## Annexin A11 (ANXA11), Oryctolagus cuniculus

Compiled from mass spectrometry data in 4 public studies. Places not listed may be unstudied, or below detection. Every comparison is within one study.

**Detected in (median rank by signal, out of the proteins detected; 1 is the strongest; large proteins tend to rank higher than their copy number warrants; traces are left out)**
- seminal plasma | #190 of 460 (1 study)
- heart left ventricle | #790 of 4300 (1 study)
- liver | #420 of 1100 (1 study)
- adipose-derived mesenchymal stem cells | #580 of 1800 (1 study)
- liver (Oryctolagus cuniculus with Rabbit haemorrhagic disease virus) | #520 of 1200 (1 study)

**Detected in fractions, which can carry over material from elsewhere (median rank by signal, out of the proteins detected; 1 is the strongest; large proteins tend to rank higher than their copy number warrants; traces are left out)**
- sperm, membranes | #100 of 680 (1 study)